## Felis catus F9, Coagulation factor IX

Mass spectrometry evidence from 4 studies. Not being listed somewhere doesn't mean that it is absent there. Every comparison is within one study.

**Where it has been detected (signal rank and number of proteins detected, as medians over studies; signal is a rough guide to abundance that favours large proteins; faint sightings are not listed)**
blood serum	rank 150 of 860 (2 studies, 99 to 200)
renal cortex	rank 780 of 2600 (1 study)
renal medulla	rank 810 of 2400 (1 study)
connective tissue	rank 770 of 1800 (1 study)